## Oryza sativa Os05g0529200 protein (Os05g0529200)

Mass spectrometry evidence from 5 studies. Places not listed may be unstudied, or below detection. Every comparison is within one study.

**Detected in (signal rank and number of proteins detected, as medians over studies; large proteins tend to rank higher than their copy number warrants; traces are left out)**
- seed  #1500 of 6000 (1 study)
- leaf  #1700 of 7500 (3 studies, 1600 to 3700)
- seedling  #2200 of 4200 (1 study)
- shoot (Oryza sativa with Rhizoctonia solani)  #2700 of 4300 (1 study)
- shoot  #2800 of 4300 (1 study)